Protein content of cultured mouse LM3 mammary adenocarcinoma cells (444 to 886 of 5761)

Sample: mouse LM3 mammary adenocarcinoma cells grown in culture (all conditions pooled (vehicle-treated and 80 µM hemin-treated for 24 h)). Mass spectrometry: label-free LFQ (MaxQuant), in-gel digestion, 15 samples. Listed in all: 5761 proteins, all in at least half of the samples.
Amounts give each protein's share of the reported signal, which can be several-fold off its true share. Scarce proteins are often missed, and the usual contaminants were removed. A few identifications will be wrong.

Anp32a (Acidic leucine-rich nuclear phosphoprotein 32 family member A): 460 ppm; Gsta4 (Glutathione S-transferase A4): 460 ppm; Mars1 (Methionine--tRNA ligase, cytoplasmic): 460 ppm; Atp2a2 (Sarcoplasmic/endoplasmic reticulum calcium ATPase 2): 460 ppm; Ap2b1 (AP-2 complex subunit beta): 460 ppm; Ipo5 (Importin-5): 460 ppm; Psma6 (Proteasome subunit alpha type-6): 460 ppm; Oxct1 (Succinyl-CoA:3-ketoacid coenzyme A transferase 1, mitochondrial): 460 ppm; Ctnnd1 (Catenin delta-1): 460 ppm; Pak2 (Serine/threonine-protein kinase PAK 2): 460 ppm; Acaa2 (3-ketoacyl-CoA thiolase, mitochondrial): 460 ppm; Ube2n (Ubiquitin-conjugating enzyme E2 N): 450 ppm; Grpel1 (GrpE protein homolog 1, mitochondrial): 450 ppm; Psph (Phosphoserine phosphatase): 450 ppm; Copa (Coatomer subunit alpha): 450 ppm.
Atp5pb (ATP synthase peripheral stalk subunit b, mitochondrial): 450 ppm; Rbbp7 (Histone-binding protein RBBP7): 450 ppm; Rtcb (RNA-splicing ligase RtcB homolog): 450 ppm; Txndc5 (Thioredoxin domain-containing protein 5): 450 ppm; Nme1 (Nucleoside diphosphate kinase A): 450 ppm; Psmc1 (26S proteasome regulatory subunit 4): 450 ppm; Ranbp2 (E3 SUMO-protein ligase RanBP2): 450 ppm; Ahsa1 (Activator of 90 kDa heat shock protein ATPase homolog 1): 440 ppm; Nampt (Nicotinamide phosphoribosyltransferase): 440 ppm; Bsg (Basigin): 440 ppm; Rpl22 (Large ribosomal subunit protein eL22): 440 ppm; Hadhb (Trifunctional enzyme subunit beta, mitochondrial): 440 ppm; Ddx17 (Probable ATP-dependent RNA helicase DDX17): 440 ppm; Pfkl (ATP-dependent 6-phosphofructokinase, liver type): 440 ppm; Srsf7 (Serine/arginine-rich splicing factor 7): 430 ppm.
Rtn4 (Reticulon-4): 430 ppm; Hnrnpa0 (Heterogeneous nuclear ribonucleoprotein A0): 430 ppm; Acadm (Medium-chain specific acyl-CoA dehydrogenase, mitochondrial): 430 ppm; Rab7a (Ras-related protein Rab-7a): 430 ppm; Mcm4 (DNA replication licensing factor MCM4): 430 ppm; Dpp3 (Dipeptidyl peptidase 3): 430 ppm; Rpl34 (Large ribosomal subunit protein eL34): 430 ppm; Hnrnph1 (Heterogeneous nuclear ribonucleoprotein H): 420 ppm; Thop1 (Thimet oligopeptidase): 420 ppm; Ybx1 (Y-box-binding protein 1): 420 ppm; Wars1 (Tryptophan--tRNA ligase, cytoplasmic): 420 ppm; Calu (Calumenin): 420 ppm; Nop58 (Nucleolar protein 58): 420 ppm; Rpl38 (Large ribosomal subunit protein eL38): 420 ppm; Rps15 (Small ribosomal subunit protein uS19): 420 ppm.
Vapa (Vesicle-associated membrane protein-associated protein A): 420 ppm; Rcc2 (Protein RCC2): 420 ppm; Strap (Serine-threonine kinase receptor-associated protein): 420 ppm; Mcm6 (DNA replication licensing factor MCM6): 420 ppm; Snrnp70 (U1 small nuclear ribonucleoprotein 70 kDa): 420 ppm; Psmb1 (Proteasome subunit beta type-1): 420 ppm; Mtco2 (Cytochrome c oxidase subunit 2): 410 ppm; H1-0 (Histone H1.0): 410 ppm; Rab1a (small monomeric GTPase): 410 ppm; Arpc2 (Actin-related protein 2/3 complex subunit 2): 410 ppm; Eif5b (Eukaryotic translation initiation factor 5B): 410 ppm; Copb1 (Coatomer subunit beta): 410 ppm; Tpm3 (Tropomyosin 3, gamma): 410 ppm; Fkbp3 (Peptidyl-prolyl cis-trans isomerase FKBP3): 410 ppm; Myl12a (Myosin, light chain 12A, regulatory, non-sarcomeric): 410 ppm.
Srsf2 (Serine/arginine-rich splicing factor 2): 410 ppm; Pcna (Proliferating cell nuclear antigen): 410 ppm; Rpl29 (Large ribosomal subunit protein eL29): 410 ppm; Bzw1 (eIF5-mimic protein 2): 410 ppm; Mtap (S-methyl-5'-thioadenosine phosphorylase): 410 ppm; Mcm3 (DNA replication licensing factor MCM3): 410 ppm; Esd (S-formylglutathione hydrolase): 400 ppm; Nsfl1c (NSFL1 cofactor p47): 400 ppm; Pitrm1 (Presequence protease, mitochondrial): 400 ppm; Srsf3 (Serine/arginine-rich splicing factor 3): 400 ppm; Cyb5r3 (NADH-cytochrome b5 reductase 3): 400 ppm; Eif3e (Eukaryotic translation initiation factor 3 subunit E): 400 ppm; Vps35 (Vacuolar protein sorting-associated protein 35): 400 ppm; Itgb1 (Integrin beta-1): 400 ppm; Abcf2 (ATP-binding cassette sub-family F member 2): 400 ppm.
Sod2 (Superoxide dismutase [Mn], mitochondrial): 390 ppm; Suclg2 (Succinate--CoA ligase [GDP-forming] subunit beta, mitochondrial): 390 ppm; Psma3 (Proteasome subunit alpha type-3): 390 ppm; Hsd17b4 (Peroxisomal multifunctional enzyme type 2): 390 ppm; Nmt1 (Glycylpeptide N-tetradecanoyltransferase 1): 390 ppm; Pabpc4 (Polyadenylate-binding protein): 390 ppm; Snrpd1 (Small nuclear ribonucleoprotein Sm D1): 390 ppm; Huwe1 (E3 ubiquitin-protein ligase HUWE1): 390 ppm; Mcm5 (DNA replication licensing factor MCM5): 390 ppm; Idh1 (Isocitrate dehydrogenase [NADP] cytoplasmic): 390 ppm; Nherf1 (Na(+)/H(+) exchange regulatory cofactor NHE-RF1): 390 ppm; Fabp5 (Fatty acid-binding protein 5): 390 ppm; Btf3 (Transcription factor BTF3): 390 ppm; Eif2s2 (Eukaryotic translation initiation factor 2 subunit 2): 390 ppm; Hars1 (Histidine--tRNA ligase, cytoplasmic): 390 ppm.
Aldh1l2 (Mitochondrial 10-formyltetrahydrofolate dehydrogenase): 390 ppm; Akr1a1 (Aldo-keto reductase family 1 member A1): 390 ppm; Pgm1 (Phosphoglucomutase-1): 380 ppm; Ipo7 (Importin-7): 380 ppm; U2af2 (Splicing factor U2AF 65 kDa subunit): 380 ppm; Rad23b (UV excision repair protein RAD23 homolog B): 380 ppm; Htra1 (Serine protease HTRA1): 380 ppm; Ilf3 (Interleukin enhancer-binding factor 3): 380 ppm; Lta4h (Leukotriene A-4 hydrolase): 380 ppm; Rpl24 (Large ribosomal subunit protein eL24): 380 ppm; Nedd4 (E3 ubiquitin-protein ligase NEDD4): 380 ppm; Acadl (Long-chain specific acyl-CoA dehydrogenase, mitochondrial): 380 ppm; Smarca5 (SWI/SNF-related matrix-associated actin-dependent regulator of chromatin subfamily A member 5): 380 ppm; Rps24 (Small ribosomal subunit protein eS24): 380 ppm; Plcg2 (1-phosphatidylinositol 4,5-bisphosphate phosphodiesterase gamma-2): 370 ppm.
Psmb2 (Proteasome subunit beta type-2): 370 ppm; Gspt1 (Eukaryotic peptide chain release factor GTP-binding subunit ERF3A): 370 ppm; St13 (Hsc70-interacting protein): 370 ppm; Anp32b (Acidic leucine-rich nuclear phosphoprotein 32 family member B): 370 ppm; Otub1 (Ubiquitin thioesterase OTUB1): 370 ppm; Ube2l3 (Ubiquitin-conjugating enzyme E2 L3): 370 ppm; Cars1 (Cysteine--tRNA ligase, cytoplasmic): 370 ppm; Sf3b2 (Splicing factor 3B subunit 2): 370 ppm; Cycs (Cytochrome c, somatic): 370 ppm; Gpd2 (Glycerol-3-phosphate dehydrogenase, mitochondrial): 370 ppm; Cdc37 (Hsp90 co-chaperone Cdc37): 370 ppm; Pfas (Phosphoribosylformylglycinamidine synthase): 360 ppm; Arpc4 (Actin-related protein 2/3 complex subunit 4): 360 ppm; Mcm2 (DNA replication licensing factor MCM2): 360 ppm; Cyb5b (Cytochrome b5 type B): 360 ppm.
Acaca (Acetyl-CoA carboxylase 1): 360 ppm; Map4 (Microtubule-associated protein 4): 360 ppm; Psmb4 (Proteasome subunit beta type-4): 360 ppm; Aimp1 (Aminoacyl tRNA synthase complex-interacting multifunctional protein 1): 360 ppm; Vdac3 (Non-selective voltage-gated ion channel VDAC3): 360 ppm; Rab11b (Ras-related protein Rab-11B): 360 ppm; Prdx5 (Peroxiredoxin-5, mitochondrial): 350 ppm; Txnl1 (Thioredoxin-like protein 1): 350 ppm; Psma4 (Proteasome subunit alpha type-4): 350 ppm; Sf3a1 (Splicing factor 3A subunit 1): 350 ppm; Eif3g (Eukaryotic translation initiation factor 3 subunit G): 350 ppm; Chd4 (Chromodomain-helicase-DNA-binding protein 4): 350 ppm; Nudt21 (Cleavage and polyadenylation specificity factor subunit 5): 350 ppm; Sec31a (Protein transport protein Sec31A): 350 ppm; Uqcrc1 (Cytochrome b-c1 complex subunit 1, mitochondrial): 350 ppm.
Ndufa4 (Cytochrome c oxidase subunit NDUFA4): 350 ppm; Pck2 (Phosphoenolpyruvate carboxykinase [GTP], mitochondrial): 350 ppm; Oat (Ornithine aminotransferase, mitochondrial): 350 ppm; Raly (RNA-binding protein Raly): 340 ppm; Eif1 (Eukaryotic translation initiation factor 1): 340 ppm; Rac1/Rac2 (Ras-related C3 botulinum toxin substrate 1): 340 ppm; Adsl (Adenylosuccinate lyase): 340 ppm; Psme1 (Proteasome activator complex subunit 1): 340 ppm; Nup93 (Nuclear pore complex protein Nup93): 340 ppm; Prdx3 (Thioredoxin-dependent peroxide reductase, mitochondrial): 340 ppm; Ddb1 (DNA damage-binding protein 1): 340 ppm; Tmed10 (Transmembrane emp24 domain-containing protein 10): 330 ppm; Tmod3 (Tropomodulin-3): 330 ppm; Cops4 (COP9 signalosome complex subunit 4): 330 ppm; Capzb (F-actin-capping protein subunit beta): 330 ppm.
Chac2 (Putative glutathione-specific gamma-glutamylcyclotransferase 2): 330 ppm; Acat2 (Acetyl-CoA acetyltransferase, cytosolic): 330 ppm; Snrpd2 (Small nuclear ribonucleoprotein Sm D2): 330 ppm; Caprin1 (Caprin-1): 330 ppm; Psip1 (PC4 and SFRS1-interacting protein): 330 ppm; Rrp12 (RRP12-like protein): 330 ppm; Psmb6 (Proteasome subunit beta type-6): 330 ppm; Sarnp (SAP domain-containing ribonucleoprotein): 330 ppm; Isyna1 (Inositol-3-phosphate synthase 1): 330 ppm; Etfb (Electron transfer flavoprotein subunit beta): 320 ppm; Tpt1 (Translationally-controlled tumor protein): 320 ppm; Api5 (Apoptosis inhibitor 5): 320 ppm; Eif4e (Eukaryotic translation initiation factor 4E): 320 ppm; Usp14 (Ubiquitin carboxyl-terminal hydrolase 14): 320 ppm; Cttn (Src substrate cortactin): 320 ppm.
Rnh1 (Ribonuclease inhibitor): 320 ppm; Acsl5 (Long-chain-fatty-acid--CoA ligase 5): 320 ppm; Lasp1 (LIM and SH3 domain protein 1): 320 ppm; Fus (RNA-binding protein FUS): 320 ppm; Erh (Enhancer of rudimentary homolog): 320 ppm; Arhgef2 (Rho guanine nucleotide exchange factor 2): 320 ppm; Prpf19 (Pre-mRNA-processing factor 19): 320 ppm; Sdha (Succinate dehydrogenase [ubiquinone] flavoprotein subunit, mitochondrial): 320 ppm; Cops2 (COP9 signalosome complex subunit 2): 320 ppm; Srp72 (Signal recognition particle subunit SRP72): 320 ppm; Ak2 (Adenylate kinase 2, mitochondrial): 320 ppm; Gmds (GDP-mannose 4,6 dehydratase): 310 ppm; Gnl3 (Guanine nucleotide-binding protein-like 3): 310 ppm; Alad (Delta-aminolevulinic acid dehydratase): 310 ppm; Eci1 (Enoyl-CoA delta isomerase 1, mitochondrial): 310 ppm.
Ilf2 (Interleukin enhancer-binding factor 2): 310 ppm; Copg1 (Coatomer subunit gamma-1): 310 ppm; C1qbp (Complement component 1 Q subcomponent-binding protein, mitochondrial): 310 ppm; Top2a (DNA topoisomerase 2-alpha): 310 ppm; Myo1c (Unconventional myosin-Ic): 310 ppm; Pdcd11 (Protein RRP5 homolog): 310 ppm; Sumo2 (Small ubiquitin-related modifier 2): 310 ppm; Actr2 (Actin-related protein 2): 310 ppm; Micall2 (MICAL-like protein 2): 310 ppm; Rps28 (Small ribosomal subunit protein eS28): 310 ppm; Smc3 (Structural maintenance of chromosomes protein 3): 310 ppm; Ecpas (Proteasome adapter and scaffold protein ECM29): 310 ppm; Cdk1 (Cyclin-dependent kinase 1): 310 ppm; Smc1a (Structural maintenance of chromosomes protein 1A): 310 ppm; Vat1 (Synaptic vesicle membrane protein VAT-1 homolog): 300 ppm.
Glrx3 (Glutaredoxin-3): 300 ppm; Eif6 (Eukaryotic translation initiation factor 6): 300 ppm; Uso1 (General vesicular transport factor p115): 300 ppm; Tbca (Tubulin-specific chaperone A): 300 ppm; Eif2a (Eukaryotic translation initiation factor 2A): 300 ppm; Aacs (Acetoacetyl-CoA synthetase): 300 ppm; Letm1 (Mitochondrial proton/calcium exchanger protein): 300 ppm; Snrpa (U1 small nuclear ribonucleoprotein A): 300 ppm; Eif5 (Eukaryotic translation initiation factor 5): 300 ppm; Rpl36 (Large ribosomal subunit protein eL36): 300 ppm; Srrm2 (Serine/arginine repetitive matrix protein 2): 300 ppm; Sae1 (SUMO-activating enzyme subunit 1): 300 ppm; Etf1 (Eukaryotic peptide chain release factor subunit 1): 300 ppm; Capza1 (F-actin-capping protein subunit alpha-1): 300 ppm; Uba2 (SUMO-activating enzyme subunit 2): 300 ppm.
Rps21 (Small ribosomal subunit protein eS21): 300 ppm; Coro1c (Coronin-1C): 300 ppm; Ndufs1 (NADH-ubiquinone oxidoreductase 75 kDa subunit, mitochondrial): 300 ppm; Ubr4 (E3 ubiquitin-protein ligase UBR4): 290 ppm; Mapre1 (Microtubule-associated protein RP/EB family member 1): 290 ppm; Acot2 (Acyl-coenzyme A thioesterase 2, mitochondrial): 290 ppm; Cth (Cystathionine gamma-lyase): 290 ppm; Arcn1 (Coatomer subunit delta): 290 ppm; Srsf6 (Serine/arginine-rich splicing factor 6): 290 ppm; Mthfd2 (Bifunctional methylenetetrahydrofolate dehydrogenase/cyclohydrolase, mitochondrial): 290 ppm; Adss2 (Adenylosuccinate synthetase isozyme 2): 290 ppm; Srp68 (Signal recognition particle subunit SRP68): 290 ppm; Slc25a24 (Mitochondrial adenyl nucleotide antiporter SLC25A24): 290 ppm; Xrn2 (5'-3' exoribonuclease 2): 290 ppm; Dnm2 (Dynamin-2): 290 ppm.
Acadvl (Very long-chain specific acyl-CoA dehydrogenase, mitochondrial): 290 ppm; Thrap3 (Thyroid hormone receptor-associated protein 3): 290 ppm; Aldh3a2 (Aldehyde dehydrogenase family 3 member A2): 290 ppm; Tnpo1 (Transportin-1): 290 ppm; Ivd (Isovaleryl-CoA dehydrogenase, mitochondrial): 290 ppm; Sf1 (Splicing factor 1): 290 ppm; Ipo9 (Importin-9): 290 ppm; Cbr1 (Carbonyl reductase [NADPH] 1): 290 ppm; Tubb6 (Tubulin beta-6 chain): 290 ppm; Prps2 (Ribose-phosphate pyrophosphokinase 2): 280 ppm; Asl (Argininosuccinate lyase): 280 ppm; Atp6v1b2 (V-type proton ATPase subunit B, brain isoform): 280 ppm; Dek (Protein DEK): 280 ppm; Eif3d (Eukaryotic translation initiation factor 3 subunit D): 280 ppm; Rbm14 (RNA-binding protein 14): 280 ppm.
Prrc2c (Protein PRRC2C): 280 ppm; Eif3i (Eukaryotic translation initiation factor 3 subunit I): 280 ppm; Top1 (DNA topoisomerase 1): 280 ppm; Srm (Spermidine synthase): 280 ppm; Eif4g2 (Eukaryotic translation initiation factor 4 gamma 2): 280 ppm; Dlat (Dihydrolipoyllysine-residue acetyltransferase component of pyruvate dehydrogenase complex, mitochondrial): 280 ppm; Dlst (Dihydrolipoyllysine-residue succinyltransferase component of 2-oxoglutarate dehydrogenase complex, mitochondrial): 280 ppm; Dctn2 (Dynactin subunit 2): 280 ppm; Rbm25 (RNA-binding protein 25): 280 ppm; Clic4 (Chloride intracellular channel protein 4): 280 ppm; Myo1b (Unconventional myosin-Ib): 280 ppm; Txnrd1 (Thioredoxin reductase 1, cytoplasmic): 280 ppm; Nolc1 (Nucleolar and coiled-body phosphoprotein 1): 280 ppm; Eif3h (Eukaryotic translation initiation factor 3 subunit H): 280 ppm; Kpna2 (Importin subunit alpha-1): 270 ppm.
Abcf1 (ATP-binding cassette sub-family F member 1): 270 ppm; Gnb1 (Guanine nucleotide-binding protein G(I)/G(S)/G(T) subunit beta-1): 270 ppm; Stoml2 (Stomatin-like protein 2, mitochondrial): 270 ppm; Prmt1 (Protein arginine N-methyltransferase 1): 270 ppm; Puf60 (Poly(U)-binding-splicing factor PUF60): 270 ppm; Psmb7 (Proteasome subunit beta type-7): 270 ppm; Bclaf1 (Bcl-2-associated transcription factor 1): 270 ppm; Xpo5 (Exportin-5): 270 ppm; Gtpbp4 (GTP-binding protein 4): 270 ppm; Cox6c (Cytochrome c oxidase subunit 6C): 270 ppm; Tpd52l2 (Tumor protein D54): 270 ppm; Atp5f1c (ATP synthase F(1) complex subunit gamma, mitochondrial): 270 ppm; Cgn (Cingulin): 270 ppm; Psme2 (Proteasome activator complex subunit 2): 270 ppm; Ube2v2 (Ubiquitin-conjugating enzyme E2 variant 2): 270 ppm.
Tjp2 (Tight junction protein 2): 270 ppm; Pdha1 (Pyruvate dehydrogenase E1 component subunit alpha, somatic form, mitochondrial): 270 ppm; Cnot1 (CCR4-NOT transcription complex subunit 1): 270 ppm; Fxr1 (RNA-binding protein FXR1): 260 ppm; Gls (Glutaminase kidney isoform, mitochondrial): 260 ppm; Rdx (Radixin): 260 ppm; Nasp (Nuclear autoantigenic sperm protein): 260 ppm; Eppk1 (Epiplakin): 260 ppm; Baiap2 (BAR/IMD domain-containing adapter protein 2): 260 ppm; Gsr (Glutathione reductase, mitochondrial): 260 ppm; Cdv3 (Protein CDV3): 260 ppm; Mrpl13 (Large ribosomal subunit protein uL13m): 260 ppm; Niban2 (Protein Niban 2): 260 ppm; Dctn1 (Dynactin subunit 1): 260 ppm; Adk (Adenosine kinase): 260 ppm.
Ddx18 (ATP-dependent RNA helicase DDX18): 260 ppm; Aimp2 (Aminoacyl tRNA synthase complex-interacting multifunctional protein 2): 260 ppm; Clint1 (Clathrin interactor 1): 260 ppm; Psmb3 (Proteasome subunit beta type-3): 260 ppm; Dync1li1 (Cytoplasmic dynein 1 light intermediate chain 1): 260 ppm; Psmd14 (26S proteasome non-ATPase regulatory subunit 14): 260 ppm; Rcc1 (Regulator of chromosome condensation): 260 ppm; Ccdc47 (PAT complex subunit CCDC47): 260 ppm; Pum3 (Pumilio homolog 3): 260 ppm; Ppp1ca (Serine/threonine-protein phosphatase PP1-alpha catalytic subunit): 260 ppm; Tsn (Translin): 260 ppm; Psmd5 (26S proteasome non-ATPase regulatory subunit 5): 260 ppm; Tuba4a (Tubulin alpha-4A chain): 260 ppm; Snrpa1 (U2 small nuclear ribonucleoprotein A'): 260 ppm; Heatr1 (HEAT repeat-containing protein 1): 250 ppm.
Smc2 (Structural maintenance of chromosomes protein 2): 250 ppm; Acaa1a/Acaa1b (3-ketoacyl-CoA thiolase A, peroxisomal): 250 ppm; Suclg1 (Succinate--CoA ligase [ADP/GDP-forming] subunit alpha, mitochondrial): 250 ppm; Timm44 (Mitochondrial import inner membrane translocase subunit TIM44): 250 ppm; Gsto1 (Glutathione S-transferase omega-1): 250 ppm; Xpnpep1 (Xaa-Pro aminopeptidase 1): 250 ppm; Rps29 (Small ribosomal subunit protein uS14): 250 ppm; Eif1ax (Eukaryotic translation initiation factor 1A, X-chromosomal): 250 ppm; Cdh1 (Cadherin-1): 250 ppm; Acad9 (Complex I assembly factor ACAD9, mitochondrial): 250 ppm; Ttll12 (Tubulin--tyrosine ligase-like protein 12): 250 ppm; Hsd17b12 (Very-long-chain 3-oxoacyl-CoA reductase): 250 ppm; Ero1a (ERO1-like protein alpha): 250 ppm; Bcap31 (B-cell receptor-associated protein 31): 250 ppm; Cdc42 (Cell division control protein 42 homolog): 250 ppm.
Ube2k (Ubiquitin-conjugating enzyme E2 K): 250 ppm; Samhd1 (Deoxynucleoside triphosphate triphosphohydrolase SAMHD1): 250 ppm; Tst (Thiosulfate sulfurtransferase): 250 ppm; Sf3a3 (Splicing factor 3A subunit 3): 250 ppm; Tomm70 (Mitochondrial import receptor subunit TOM70): 250 ppm; Lbr (Delta(14)-sterol reductase LBR): 250 ppm; Echs1 (Enoyl-CoA hydratase, mitochondrial): 250 ppm; Cbx3 (Chromobox protein homolog 3): 250 ppm; Pdhb (Pyruvate dehydrogenase E1 component subunit beta, mitochondrial): 250 ppm; Actr1b (Beta-centractin): 250 ppm; Shmt1 (Serine hydroxymethyltransferase, cytosolic): 240 ppm; Pycr2 (Pyrroline-5-carboxylate reductase 2): 240 ppm; Nsdhl (Sterol-4-alpha-carboxylate 3-dehydrogenase, decarboxylating): 240 ppm; Ap1b1 (AP-1 complex subunit beta-1): 240 ppm; Nsf (Vesicle-fusing ATPase): 240 ppm.
Mtch2 (Mitochondrial carrier homolog 2): 240 ppm; Snrpd3 (Small nuclear ribonucleoprotein Sm D3): 240 ppm; Anxa11 (Annexin A11): 240 ppm; Dcps (m7GpppX diphosphatase): 240 ppm; Tecr (Very-long-chain enoyl-CoA reductase): 240 ppm; Rplp1 (Large ribosomal subunit protein P1): 240 ppm; Rrbp1 (Ribosome-binding protein 1): 240 ppm; Rps27l (Small ribosomal subunit protein eS27-like): 240 ppm; Eif3m (Eukaryotic translation initiation factor 3 subunit M): 230 ppm; Larp1 (La-related protein 1): 230 ppm; Eloc (Elongin-C): 230 ppm; Mdn1 (Midasin): 230 ppm; Usp9x (Ubiquitin carboxyl-terminal hydrolase 9X): 230 ppm; Nt5c2 (Cytosolic purine 5'-nucleotidase): 230 ppm; Acot9/Acot10 (Acyl-coenzyme A thioesterase 9, mitochondrial): 230 ppm.
Pmpca (Mitochondrial-processing peptidase subunit alpha): 230 ppm; Dnaja1 (DnaJ homolog subfamily A member 1): 230 ppm; Ciapin1 (Anamorsin): 230 ppm; Csde1 (Cold shock domain-containing protein E1): 230 ppm; Sfxn1 (Sideroflexin-1): 230 ppm; Psmd8 (26S proteasome non-ATPase regulatory subunit 8): 230 ppm; Ubap2l (Ubiquitin-associated protein 2-like): 230 ppm; Hcfc1 (Host cell factor 1): 230 ppm; Pls3 (Plastin-3): 230 ppm; Pds5a (Sister chromatid cohesion protein PDS5 homolog A): 230 ppm; Rpia (Ribose-5-phosphate isomerase): 230 ppm; Pitpnb (Phosphatidylinositol transfer protein beta isoform): 230 ppm; Nup205 (Nucleoporin 205): 230 ppm; Khdrbs1 (KH domain-containing, RNA-binding, signal transduction-associated protein 1): 230 ppm; Myo18a (Unconventional myosin-XVIIIa): 230 ppm.
Edc4 (Enhancer of mRNA-decapping protein 4): 230 ppm; Elob (Elongin-B): 230 ppm; Slc25a13 (Electrogenic aspartate/glutamate antiporter SLC25A13, mitochondrial): 230 ppm; Nup155 (Nuclear pore complex protein Nup155): 220 ppm; Tcerg1 (Transcription elongation regulator 1): 220 ppm; Tcea1 (Transcription elongation factor A protein 1): 220 ppm; Coro1b (Coronin-1B): 220 ppm; Csnk2a2 (Casein kinase II subunit alpha'): 220 ppm; Snrpb/Snrpn (Small nuclear ribonucleoprotein-associated protein B): 220 ppm; Flii (Protein flightless-1 homolog): 220 ppm; Agps (Alkyldihydroxyacetonephosphate synthase, peroxisomal): 220 ppm; Bag6 (Large proline-rich protein BAG6): 220 ppm; Cnn3 (Calponin-3): 220 ppm; Rab2a (Ras-related protein Rab-2A): 220 ppm; Cyc1 (Cytochrome c1, heme protein, mitochondrial): 220 ppm.
Akr1b8 (Aldose reductase-related protein 2): 220 ppm; Utrn (Utrophin): 220 ppm; Smpdl3b (Acid sphingomyelinase-like phosphodiesterase 3b): 220 ppm; Thoc1 (THO complex subunit 1): 220 ppm; Srrt (Serrate RNA effector molecule homolog): 220 ppm; Acot7 (Cytosolic acyl coenzyme A thioester hydrolase): 220 ppm; Smc4 (Structural maintenance of chromosomes protein 4): 220 ppm; Bin1 (Myc box-dependent-interacting protein 1): 220 ppm; Tcof1 (Treacle protein): 220 ppm; Nnt (NAD(P) transhydrogenase, mitochondrial): 220 ppm; Ppp2r5d (Serine/threonine-protein phosphatase 2A 56 kDa regulatory subunit): 210 ppm; Hp1bp3 (Heterochromatin protein 1-binding protein 3): 210 ppm; Raver1 (Ribonucleoprotein PTB-binding 1): 210 ppm; Pygb (Glycogen phosphorylase, brain form): 210 ppm; Acsf2 (Medium-chain acyl-CoA ligase ACSF2, mitochondrial): 210 ppm.
Pin1 (Peptidyl-prolyl cis-trans isomerase NIMA-interacting 1): 210 ppm; Ppp1cb (Serine/threonine-protein phosphatase PP1-beta catalytic subunit): 210 ppm; Rangap1 (Ran GTPase-activating protein 1): 210 ppm; Myo1d (Unconventional myosin-Id): 210 ppm; S100a4 (Protein S100-A4): 210 ppm; Purb (Transcriptional regulator protein Pur-beta): 210 ppm; Fubp1 (Far upstream element-binding protein 1): 210 ppm; Efhd2 (EF-hand domain-containing protein D2): 210 ppm; Blmh (Bleomycin hydrolase): 210 ppm; Arpc1b (Actin-related protein 2/3 complex subunit 1B): 210 ppm; Srp54 (Signal recognition particle subunit SRP54): 210 ppm; Uchl5 (Ubiquitin carboxyl-terminal hydrolase isozyme L5): 210 ppm; Pnp (Purine nucleoside phosphorylase): 210 ppm; Cox5b (Cytochrome c oxidase subunit 5B, mitochondrial): 210 ppm; Gps1 (COP9 signalosome complex subunit 1): 210 ppm.
Spr (Sepiapterin reductase): 210 ppm; Baz1b (Tyrosine-protein kinase BAZ1B): 210 ppm; Rps27 (Small ribosomal subunit protein eS27): 210 ppm; Psmd4 (26S proteasome non-ATPase regulatory subunit 4): 210 ppm; Supt16h (FACT complex subunit SPT16): 210 ppm; Idh3g (Isocitrate dehydrogenase [NAD] subunit gamma 1, mitochondrial): 200 ppm; Prpsap1 (Phosphoribosyl pyrophosphate synthase-associated protein 1): 200 ppm; Ube2i (SUMO-conjugating enzyme UBC9): 200 ppm; Opa1 (Dynamin-like GTPase OPA1, mitochondrial): 200 ppm; Iars2 (Isoleucine--tRNA ligase, mitochondrial): 200 ppm; Nup98 (Nuclear pore complex protein Nup98-Nup96): 200 ppm; Pdlim5 (PDZ and LIM domain protein 5): 200 ppm; Anxa7 (Annexin A7): 200 ppm; Atxn2l (Ataxin-2-like protein): 200 ppm; Rpl36a (Large ribosomal subunit protein eL42): 200 ppm.
Slc25a12 (Electrogenic aspartate/glutamate antiporter SLC25A12, mitochondrial): 200 ppm; Tubb2a (Tubulin beta-2A chain): 200 ppm; Gfm1 (Elongation factor G, mitochondrial): 200 ppm; Pus7 (Pseudouridylate synthase 7 homolog): 200 ppm; Sorbs2 (Sorbin and SH3 domain-containing protein 2): 200 ppm; Ckap5 (Cytoskeleton-associated protein 5): 200 ppm; Pdap1 (28 kDa heat- and acid-stable phosphoprotein): 200 ppm; Naa50 (N-alpha-acetyltransferase 50): 200 ppm; Lad1 (Ladinin-1): 200 ppm; Usp7 (Ubiquitin carboxyl-terminal hydrolase 7): 200 ppm; Ranbp3 (Ran-binding protein 3): 200 ppm; Plaa (Phospholipase A-2-activating protein): 200 ppm; Lrrc47 (Leucine-rich repeat-containing protein 47): 200 ppm; Dnaja2 (DnaJ homolog subfamily A member 2): 200 ppm; Smchd1 (Structural maintenance of chromosomes flexible hinge domain-containing protein 1): 200 ppm.
Adh5 (Alcohol dehydrogenase class-3): 200 ppm; Vapb (Vesicle-associated membrane protein-associated protein B): 200 ppm; Hprt1 (Hypoxanthine-guanine phosphoribosyltransferase): 200 ppm; Bzw2 (eIF5-mimic protein 1): 200 ppm; Brix1 (Ribosome biogenesis protein BRX1 homolog): 200 ppm; Top2b (DNA topoisomerase 2-beta): 200 ppm; Uba6 (Ubiquitin-like modifier-activating enzyme 6): 200 ppm; Naa25 (N-alpha-acetyltransferase 25, NatB auxiliary subunit): 200 ppm.